**Bos taurus Decorin (DCN) [P21793]**

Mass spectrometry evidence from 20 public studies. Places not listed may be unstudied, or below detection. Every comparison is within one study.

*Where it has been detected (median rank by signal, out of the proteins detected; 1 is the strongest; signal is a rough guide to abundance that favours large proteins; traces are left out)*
* long bone — rank 6 of 90 (1 study)
* rumen wall — rank 25 of 560 (1 study)
* foodcrust — rank 32 of 230 (1 study)
* skeletal muscle — rank 170 of 940 (1 study)
* rumen epithelium — rank 390 of 3000 (1 study)
* longissimus thoracis muscle — rank 200 of 600 (1 study)
* anterior pituitary — rank 540 of 3800 (1 study)
* testis — rank 590 of 4400 (1 study)
* arcuate nucleus — rank 610 of 4300 (1 study)
* submandibular gland — rank 740 of 3100 (1 study)
* corpus luteum — rank 580 of 1700 (1 study)
* vitreous humor — rank 590 of 1200 (1 study)
* myoblasts — rank 1300 of 4800 (1 study)
* soft palate epithelial cells (Bos taurus with Foot-and-mouth disease virus) — rank 1400 of 2400 (1 study)
* kidney — rank 2300 of 5200 (1 study)

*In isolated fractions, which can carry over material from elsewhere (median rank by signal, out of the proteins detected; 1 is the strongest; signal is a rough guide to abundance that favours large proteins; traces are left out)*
* bone, guanidine HCl extract — rank 12 of 620 (1 study)
* bone, hydroxylamine extract — rank 17 of 410 (1 study)
* bone, hydroxylamine extract of residue — rank 20 of 290 (1 study)
* endometrium, decellularized extracellular matrix — rank 84 of 1900 (1 study)
* articular cartilage, culture medium — rank 48 of 470 (1 study)
* oviduct, decellularized extracellular matrix — rank 120 of 2500 (1 study)
* ovarian medulla, decellularized extracellular matrix — rank 120 of 2200 (1 study)
* ovarian cortex, decellularized extracellular matrix — rank 140 of 1900 (1 study)
* heart, mitochondria — rank 970 of 3500 (1 study)

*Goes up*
* culture medium of knee articular cartilage explants from 1-2-week-old calves | dexamethasone vs none, both with injury plus cytokines | 1.7-fold (n=3)
* corpus luteum of German Fleckvieh dairy cows | estrous cycle day >18 vs day 13-17 (regression) | 3.8-fold (n=8)
* primary bovine myoblast lines derived from skeletal muscle and expanded in culture | conventional differentiation medium vs undifferentiated myoblasts in myoblast medium | 1.5-fold (n=2)

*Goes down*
* culture medium of knee articular cartilage explants from 1-2-week-old calves | TNFα/IL-6/sIL-6R cytokines vs untreated | 2.4-fold (n=3)
* culture medium of knee articular cartilage explants from 1-2-week-old calves | dexamethasone vs untreated | 1.7-fold (n=3)
* small extracellular vesicles isolated by ultracentrifugation from foetal bovine serum | heat inactivation after EV depletion vs no heat inactivation | 2.2-fold (n=3)
* small extracellular vesicles isolated by ultracentrifugation from foetal bovine serum | heat inactivation after EV depletion vs heat inactivation before EV depletion | 1.5-fold (n=3)